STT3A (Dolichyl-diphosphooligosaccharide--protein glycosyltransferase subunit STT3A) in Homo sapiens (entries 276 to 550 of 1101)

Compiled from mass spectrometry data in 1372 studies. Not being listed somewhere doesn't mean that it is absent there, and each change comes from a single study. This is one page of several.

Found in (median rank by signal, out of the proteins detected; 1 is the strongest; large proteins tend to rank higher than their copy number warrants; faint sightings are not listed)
- OKF6/TERT1 cells  no. 690 of 4100 (1 study)
- HEK293 Flp-In cells  no. 990 of 8400 (1 study)
- dermal microvascular endothelial cells  no. 880 of 6700 (2 studies, 860 to 910)
- Calu-3 cells (Homo sapiens with Severe acute respiratory syndrome coronavirus 2)  no. 930 of 7400 (4 studies, 440 to 1500)
- Panc-1 cells  no. 810 of 5600 (8 studies, middle half 600 to 1100)
- HT-29 cells  no. 920 of 7100 (6 studies, 69 to 2100)
- HEK293A cells  no. 720 of 4400 (1 study)
- AML cells  no. 830 of 5800 (4 studies, 390 to 1700)
- neuroepithelial stem cells  no. 620 of 3200 (1 study)
- 293T cells (Homo sapiens with Severe acute respiratory syndrome coronavirus 2)  no. 940 of 7600 (1 study)
- SNU-C5 cells  no. 970 of 8000 (1 study)
- pericytes (Homo sapiens with Severe acute respiratory syndrome coronavirus 2)  no. 880 of 6500 (1 study)
- KM12C cells  no. 900 of 6800 (1 study)
- KG-1 cells  no. 850 of 6000 (1 study)
- midbrain organoids  no. 860 of 6300 (1 study)
- EA.hy926 cells  no. 970 of 7900 (2 studies, 490 to 1500)
- olfactory mucosa  no. 630 of 3300 (1 study)
- maternal-fetal contact region  no. 380 of 1200 (1 study)
- hTERT-BJ-5ta fibroblasts  no. 530 of 2300 (1 study)
- NCI-H1568 cells  no. 930 of 7200 (1 study)
- HEK293 cells  no. 850 of 5900 (46 studies, middle half 570 to 1100)
- adrenal gland  no. 870 of 6300 (3 studies, 810 to 1000)
- MCF10A cells  no. 820 of 5600 (9 studies, middle half 470 to 970)
- NCI-H292 cells  no. 500 of 2000 (1 study)
- skin tumor  no. 890 of 6500 (1 study)
- HMC3 cells  no. 1000 of 8100 (2 studies, 670 to 1300)
- leukemic stem/progenitor cells  no. 980 of 7800 (1 study)
- NALM-6 cells  no. 1000 of 8100 (1 study)
- CHLA-266 cells  no. 580 of 2700 (1 study)
- HFFF-TERT fibroblasts (Homo sapiens with Human betaherpesvirus 5)  no. 930 of 7000 (2 studies, 800 to 1100)
- SK-N-BE(2) cells  no. 910 of 6600 (2 studies, 760 to 1100)
- A549-hACE2 cells (Homo sapiens with Severe acute respiratory syndrome coronavirus 2)  no. 920 of 6700 (1 study)
- MIA PaCa-2 cells  no. 840 of 5600 (10 studies, middle half 720 to 950)
- mesenchymal stem cells  no. 780 of 4800 (4 studies, 250 to 2800)
- breast tumor  no. 720 of 4100 (7 studies, 440 to 1400)
- limbal epithelial stem cells  no. 720 of 4100 (1 study)
- MM.1S cells  no. 830 of 5400 (7 studies, 550 to 1200)
- Ishikawa cells  no. 830 of 5400 (2 studies, 790 to 870)
- medulloblastoma  no. 990 of 7700 (2 studies, 680 to 1300)
- coronary artery smooth muscle cells  no. 680 of 3600 (2 studies, 660 to 700)
- adipose tissue mast cells  no. 620 of 3000 (1 study)
- SW620 cells  no. 930 of 6700 (4 studies, 700 to 1800)
- ReN-derived astrocytes  no. 550 of 2300 (1 study)
- HAP1 cells  no. 960 of 7100 (11 studies, middle half 610 to 1100)
- thyroid  no. 500 of 1900 (1 study)
- pancreatic β-like cell spheroids  no. 560 of 2400 (1 study)
- iPSC-derived myoblasts  no. 870 of 5700 (1 study)
- differentiated neurons  no. 650 of 3200 (1 study)
- T24 cells  no. 880 of 5700 (3 studies, 460 to 910)
- DAOY cells  no. 890 of 5900 (2 studies, 700 to 1100)
- tumor  no. 920 of 6200 (1 study)
- A375R cells  no. 870 of 5600 (1 study)
- intermediate monocytes  no. 750 of 4100 (1 study)
- SH-SY5Y cells  no. 1000 of 7300 (14 studies, middle half 870 to 1100)
- colorectal cancer organoids  no. 930 of 6200 (3 studies, 460 to 1300)
- cerebral organoids  no. 890 of 5700 (8 studies, middle half 690 to 1000)
- RT-112 cells  no. 600 of 2600 (1 study)
- monocyte-derived macrophages  no. 730 of 3900 (10 studies, middle half 540 to 940)
- intracellular in epithelial cells (Pseudomonas aeruginosa with Homo sapiens)  no. 770 of 4200 (1 study)
- U937 cells  no. 900 of 5800 (5 studies, 800 to 1600)
- cardiac fibroblasts  no. 670 of 3200 (2 studies, 620 to 720)
- NCI-H23 cells  no. 880 of 5400 (2 studies, 300 to 1500)
- lung tumor  no. 820 of 4700 (5 studies, 530 to 1200)
- bone marrow-derived mesenchymal stromal cells  no. 310 of 650 (1 study)
- IMR-90 cells  no. 1000 of 7500 (1 study)
- SW480 cells  no. 960 of 6500 (9 studies, middle half 820 to 1300)
- Kasumi-1 cells  no. 870 of 5200 (2 studies, 700 to 1000)
- iPSC-derived neuronal cells  no. 1000 of 7600 (1 study)
- NCI-H1975 cells  no. 890 of 5500 (2 studies, 640 to 1100)
- Tig120 fibroblasts  no. 710 of 3500 (1 study)
- OECM-1 cells  no. 990 of 6700 (1 study)
- H1299 cells  no. 1000 of 7300 (3 studies, 690 to 1100)
- LN-18 cells  no. 580 of 2300 (1 study)
- LUHMES cells  no. 830 of 4700 (2 studies, 820 to 840)
- LGG275 astrocytoma cells  no. 890 of 5300 (1 study)
- sonicate fluid  no. 640 of 2700 (1 study)
- Purkinje cells  no. 710 of 3400 (1 study)
- ovary  no. 740 of 3600 (2 studies, 490 to 980)
- HGEK-16 gingival keratinocytes (Homo sapiens with Aggregatibacter actinomycetemcomitans)  no. 710 of 3300 (1 study)
- ML-2 cells  no. 940 of 5800 (1 study)
- thyroid gland  no. 780 of 4000 (3 studies, 650 to 820)
- HEK293T cells  no. 920 of 5500 (42 studies, middle half 670 to 1300)
- anterior lens capsule  no. 920 of 5500 (1 study)
- trophectoderm stem cells  no. 680 of 3000 (1 study)
- terminal ileum  no. 490 of 1500 (1 study)
- OPM-2 cells  no. 1100 of 8100 (1 study)
- iPSC-derived podocytes  no. 730 of 3400 (1 study)
- induced pluripotent stem cells  no. 1100 of 7200 (19 studies, middle half 740 to 1300)
- HGEK-16 gingival keratinocytes (Homo sapiens with Aggregatibacter aphrophilus)  no. 730 of 3300 (1 study)
- SGBS preadipocytes  no. 650 of 2600 (1 study)
- 2102Ep cells  no. 720 of 3200 (1 study)
- KGN cells  no. 820 of 4100 (3 studies, 740 to 830)
- colon  no. 840 of 4300 (8 studies, middle half 670 to 950)
- NT2 cells  no. 1000 of 6100 (2 studies, 670 to 1300)
- SKM-1 cells  no. 990 of 6000 (1 study)
- embryonic stem cells  no. 1100 of 7100 (6 studies, 560 to 1800)
- UMRC-2 cells  no. 630 of 2400 (1 study)
- jejunal enterocytes  no. 1000 of 6200 (1 study)
- H4 cells  no. 930 of 5100 (1 study)
- A431 cells  no. 1000 of 6200 (4 studies, 840 to 1400)
- intervertebral disc (Homo sapiens with Mycobacterium tuberculosis)  no. 480 of 1400 (1 study)
- THP-1 macrophages (Homo sapiens with Vaccinia virus)  no. 1100 of 7200 (1 study)
- SIG-M5 cells  no. 1000 of 5800 (1 study)
- K562 cells  no. 1000 of 6000 (22 studies, middle half 650 to 1400)
- peripheral blood mononuclear cells  no. 1000 of 5900 (5 studies, 710 to 1800)
- iPSC-derived midbrain dopaminergic neurons  no. 1100 of 6800 (2 studies, 830 to 1300)
- T-ALL cells  no. 1100 of 7500 (1 study)
- gastric tumor tissue immune cells  no. 530 of 1600 (1 study)
- SK-MEL-28 cells  no. 1100 of 7000 (2 studies, 710 to 1500)
- OVSAHO cells  no. 940 of 5000 (1 study)
- COR-L24 cells  no. 1200 of 8500 (1 study)
- pancreatic tumor stroma  no. 580 of 1900 (1 study)
- Huh1 cells  no. 1000 of 5900 (2 studies, 860 to 1200)
- T47D cells  no. 820 of 3800 (7 studies, 380 to 2400)
- BJ-5ta cells  no. 1100 of 6400 (1 study)
- NB4 cells  no. 930 of 4900 (2 studies, 760 to 1100)
- MCF-7 cells  no. 910 of 4600 (30 studies, middle half 740 to 1300)
- A549-ACE2 cells  no. 1000 of 5700 (3 studies, 940 to 2000)
- fibroblastic foci  no. 600 of 2000 (2 studies, 370 to 830)
- kidney cortex  no. 920 of 4600 (2 studies, 700 to 1100)
- NT2-D1 cells  no. 940 of 4800 (1 study)
- NCI-H1650 cells  no. 780 of 3300 (1 study)
- Panc 10.05 cells  no. 1000 of 5500 (1 study)
- A375 cells  no. 1000 of 5900 (14 studies, middle half 630 to 1300)
- MelJuSo cells  no. 980 of 5000 (2 studies, 760 to 1200)
- OCI-AML3 cells  no. 900 of 4300 (3 studies, 880 to 1000)
- Ramos cells  no. 1000 of 5500 (4 studies, 660 to 1700)
- meningioma  no. 640 of 2100 (1 study)
- THP-1 cells (Homo sapiens with Mycobacterium marinum)  no. 760 of 3100 (1 study)
- KYSE-270 cells  no. 1300 of 8300 (1 study)
- T cells  no. 870 of 4000 (7 studies, 730 to 1700)
- iPSC-derived cardiomyocytes  no. 940 of 4600 (8 studies, middle half 670 to 1400)
- HGEK-16 gingival keratinocytes (Homo sapiens with Aggregatibacter aphrophilus with Aggregatibacter actinomycetemcomitans)  no. 800 of 3300 (1 study)
- ventricular zone  no. 710 of 2600 (1 study)
- mobilized peripheral blood CD34+ cells  no. 1300 of 8300 (1 study)
- induced neurons  no. 1100 of 5900 (5 studies, 760 to 1700)
- lung microvascular endothelial cells  no. 950 of 4600 (1 study)
- fibroblasts (Homo sapiens with Murine respirovirus)  no. 1200 of 7300 (1 study)
- lung  no. 890 of 4000 (8 studies, middle half 720 to 1200)
- pancreatic stroma  no. 630 of 2000 (1 study)
- foreskin fibroblasts  no. 770 of 3000 (3 studies, 580 to 990)
- esophagus  no. 820 of 3400 (5 studies, 250 to 1900)
- embryo  no. 490 of 1200 (1 study)
- lung alveoli  no. 580 of 1700 (1 study)
- 293T cells  no. 1000 of 5400 (2 studies, 950 to 1100)
- differentiated neural progenitor cells  no. 1100 of 5900 (1 study)
- nasal epithelium ALI culture (Homo sapiens with Severe acute respiratory syndrome coronavirus 2)  no. 940 of 4300 (1 study)
- HFF-1 cells (Homo sapiens with Monkeypox virus)  no. 790 of 3000 (1 study)
- WaGa cells (Homo sapiens with Merkel cell polyomavirus)  no. 920 of 4200 (1 study)
- bronchial epithelial cells  no. 970 of 4600 (2 studies, 750 to 1200)
- GP2d cells  no. 1100 of 6200 (1 study)
- SK-OV-3 cells  no. 1000 of 4800 (3 studies, 470 to 1500)
- cancer cell lines  no. 1200 of 6600 (1 study)
- Huh7 cells (Homo sapiens with Dengue virus)  no. 610 of 1800 (1 study)
- HCT116 cells  no. 1000 of 5300 (31 studies, middle half 810 to 1300)
- nasal epithelium ALI culture  no. 940 of 4300 (1 study)
- iPSC-derived neurons  no. 1200 of 6900 (5 studies, 270 to 2000)
- VL-17A cells  no. 1100 of 6100 (1 study)
- HGEK-16 gingival keratinocytes  no. 800 of 3100 (1 study)
- telencephalic organoids  no. 1100 of 5900 (1 study)
- OCI-Ly1 cells  no. 1300 of 7900 (1 study)
- OVCAR-8 cells  no. 1100 of 6000 (3 studies, 830 to 1900)
- U2OS cells  no. 1000 of 4800 (20 studies, middle half 890 to 1200)
- BEAS-2B cells  no. 1000 of 5100 (2 studies, 950 to 1100)
- low-grade serous ovarian cancer cells  no. 840 of 3400 (1 study)
- peripheral blood leukocytes  no. 920 of 4100 (1 study)
- HT-1080 cells  no. 1000 of 5000 (5 studies, 580 to 1300)
- myoblasts (Homo sapiens with Zika virus)  no. 840 of 3300 (1 study)
- OE33 cells  no. 990 of 4600 (2 studies, 270 to 1700)
- 451Lu cells  no. 920 of 4000 (1 study)
- iPSC-derived midbrain progenitor cells  no. 1200 of 6700 (1 study)
- neural progenitor cells  no. 1200 of 6500 (4 studies, 740 to 1900)
- VCaP cells  no. 1200 of 6300 (2 studies)
- amnion  no. 680 of 2100 (1 study)
- microglia  no. 1300 of 7200 (1 study)
- RKO cells  no. 1100 of 5600 (8 studies, middle half 920 to 1300)
- T2 cells  no. 1000 of 4700 (1 study)
- keratinocytes  no. 950 of 4100 (6 studies, 660 to 1800)
- Huh7 cells (Homo sapiens with Severe acute respiratory syndrome coronavirus 2)  no. 1100 of 5900 (2 studies, 470 to 1800)
- 786-O cells  no. 550 of 1400 (2 studies, 240 to 850)
- OCI-AML5 cells  no. 1100 of 5900 (1 study)
- U1 cells (Homo sapiens with Human immunodeficiency virus 1)  no. 1200 of 6400 (1 study)
- MNT-1 cells  no. 1100 of 5800 (2 studies, 1100 to 1200)
- SK-BR-3 cells  no. 1100 of 5600 (3 studies, 700 to 1800)
- NCI-H2030 cells  no. 1100 of 5600 (2 studies)
- retinal pigment epithelium  no. 1300 of 7100 (1 study)
- HCCLM3 cells  no. 1200 of 5800 (1 study)
- BE(2)-C cells  no. 1100 of 5400 (2 studies, 450 to 1800)
- HFFF-TERT fibroblasts (Homo sapiens with Vaccinia virus)  no. 1300 of 6900 (2 studies, 750 to 1800)
- osteosarcoma cells  no. 1300 of 7100 (1 study)
- iPSC-derived skeletal muscle cells  no. 520 of 1200 (1 study)
- N/TERT keratinocytes  no. 1000 of 4700 (1 study)
- SCC13 cells  no. 1000 of 4400 (1 study)
- A549-ACE2 cells (Homo sapiens with Severe acute respiratory syndrome coronavirus 2)  no. 1200 of 5700 (3 studies, 1100 to 2200)
- HUVEC-CS cells  no. 1200 of 5900 (1 study)
- C3A cells  no. 900 of 3400 (1 study)
- myotubes  no. 770 of 2500 (3 studies, 660 to 790)
- intestinal epithelial cell monolayers  no. 1100 of 5500 (1 study)
- bronchial epithelial cells (Homo sapiens with Severe acute respiratory syndrome-related coronavirus)  no. 1100 of 5400 (1 study)
- endometrial organoids  no. 500 of 1100 (1 study)
- BxPC-3 cells  no. 900 of 3300 (3 studies, 890 to 1100)
- MUTZ-3 cells  no. 1000 of 4200 (1 study)
- trigeminal ganglion  no. 740 of 2300 (1 study)
- chorionic villi  no. 530 of 1100 (2 studies, 420 to 630)
- HPAF-II cells  no. 960 of 3800 (2 studies, 630 to 1300)
- sputum  no. 790 of 2600 (1 study)
- iPSC-derived retinal pigment epithelium  no. 1400 of 7600 (1 study)
- LN-229 cells  no. 700 of 2000 (2 studies, 630 to 770)
- EGI-1 cells  no. 1200 of 5800 (1 study)
- GSC456 glioblastoma stem cells  no. 1300 of 7000 (1 study)
- A549 cells  no. 1300 of 6300 (28 studies, middle half 850 to 1800)
- chronic lymphocytic leukemia cells  no. 980 of 3800 (3 studies, 870 to 1400)
- breast lobules  no. 480 of 900 (1 study)
- PC-3 and PC-3M cells  no. 820 of 2600 (1 study)
- BT-474 cells  no. 1400 of 7700 (2 studies, 1200 to 1600)
- MO3.13 cells  no. 660 of 1700 (3 studies, 530 to 720)
- pancreatic duct-like organoids  no. 1200 of 5200 (2 studies, 560 to 1700)
- UPMM2 cells  no. 880 of 3000 (1 study)
- organotypic epidermis  no. 1300 of 6700 (1 study)
- carotid atherosclerotic plaque  no. 1100 of 4400 (1 study)
- ERα-CALUX cells  no. 1100 of 4700 (1 study)
- hepatic progenitor cells  no. 940 of 3400 (1 study)
- pancreatic ductal adenocarcinoma cells  no. 610 of 1400 (1 study)
- ECRF24 cells  no. 930 of 3300 (1 study)
- glomeruli  no. 1000 of 4000 (2 studies, 900 to 1200)
- hESC-derived organoids  no. 1400 of 7200 (1 study)
- HPAC cells  no. 1100 of 4300 (2 studies, 860 to 1300)
- HFFF-TERT fibroblasts  no. 1400 of 6900 (2 studies, 820 to 1900)
- bronchial epithelial cells (Homo sapiens with Severe acute respiratory syndrome coronavirus 2)  no. 1200 of 5400 (1 study)
- MDA-MB-231 cells  no. 1100 of 4500 (33 studies, middle half 850 to 1400)
- C1R cells  no. 780 of 2200 (1 study)
- endometrial stromal cells  no. 580 of 1300 (1 study)
- Huh7 xenograft tumor (Homo sapiens with Mus musculus)  no. 1100 of 4400 (1 study)
- BPH1 cells  no. 660 of 1600 (1 study)
- urinary bladder  no. 1100 of 4600 (1 study)
- DKFZ-BT66 cells  no. 1200 of 5700 (1 study)
- U-87 MG cells  no. 1200 of 5200 (4 studies, 200 to 1500)
- meninges  no. 880 of 2800 (2 studies, 510 to 1200)
- fibroblasts (Homo sapiens with Human betaherpesvirus 5)  no. 1400 of 6900 (1 study)
- A549 cells (Homo sapiens with Human adenovirus C serotype 5)  no. 1200 of 5600 (1 study)
- A549 cells (Homo sapiens with Influenza A virus)  no. 1400 of 7100 (4 studies, 820 to 1900)
- ileum  no. 1000 of 3500 (1 study)
- Huh-7 Lunet cells  no. 870 of 2700 (1 study)
- UPMM3 cells  no. 960 of 3200 (1 study)
- EBC-1 cells  no. 1200 of 5000 (2 studies, 940 to 1400)
- DLD-1 cells  no. 1000 of 3800 (9 studies, middle half 860 to 1100)
- H1944 cells  no. 880 of 2700 (1 study)
- skin  no. 1000 of 3400 (9 studies, middle half 840 to 1700)
- KM12L4a cells  no. 1300 of 5600 (1 study)
- sperm  no. 990 of 3300 (8 studies, middle half 700 to 1400)
- dentate gyrus  no. 1200 of 4900 (1 study)
- K029A cells  no. 1400 of 6600 (1 study)
- melanoma  no. 1500 of 7300 (3 studies, 1000 to 1900)
- glioblastoma stem cells  no. 930 of 2900 (2 studies, 570 to 1300)
- decidua  no. 750 of 1900 (1 study)
- Ewing sarcoma cells  no. 1500 of 7300 (1 study)
- myoblasts  no. 890 of 2700 (2 studies, 740 to 1000)
- mature monocyte-derived dendritic cells  no. 1100 of 3800 (1 study)
- monocytes  no. 930 of 2900 (4 studies, 380 to 2300)
- nasal mucosa  no. 860 of 2400 (2 studies, 560 to 1200)
- honeycomb cyst airway  no. 1000 of 3500 (1 study)
- SNU-423 cells  no. 1400 of 6600 (1 study)
- cortical organoids  no. 1200 of 4900 (4 studies, 540 to 2100)
- kidney  no. 1100 of 3900 (5 studies, 460 to 1400)
- aortic valve  no. 1100 of 3800 (1 study)
- JSQ-3 cells  no. 1000 of 3300 (1 study)
- NCI-H929 cells  no. 1600 of 8500 (1 study)
- Jurkat cells  no. 1400 of 6500 (13 studies, middle half 970 to 2100)
- prostate cancer organoids  no. 1500 of 7100 (1 study)
- adrenal medulla  no. 860 of 2400 (1 study)
- iPSC-derived dopaminergic neurons  no. 1700 of 8800 (1 study)
- SKOV3-IP1 cells  no. 1400 of 6300 (1 study)
- CD8+ T cell clones  no. 940 of 2800 (1 study)
- OV81.2 cells  no. 1500 of 7200 (1 study)
- LS174T cells  no. 1200 of 4700 (2 studies, 380 to 2000)